Title: BP3744 (Cytochrome c oxidase subunit 2) in Bordetella pertussis [Q7VT13]

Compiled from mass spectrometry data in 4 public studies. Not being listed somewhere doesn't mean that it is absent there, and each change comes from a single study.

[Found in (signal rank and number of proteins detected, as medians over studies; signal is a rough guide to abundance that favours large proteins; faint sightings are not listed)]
- cultured cells: #420 of 1500 (4 studies, 140 to 890)

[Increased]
- TCA-precipitated culture supernatant of Bordetella pertussis Tohama I grown in Stainer-Scholte medium | JN1 rplN 5'-UTR mutant vs wild type | 3.6× (n=3)

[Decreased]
- Bordetella pertussis Tohama I cultured in Steiner-Scholte medium | iron-depleted vs iron-replete medium, wild type | 1.5× (n=4)
- Bordetella pertussis Tohama I cultured in Steiner-Scholte medium | iron-depleted vs iron-replete medium, hfq mutant | 2.2× (n=4)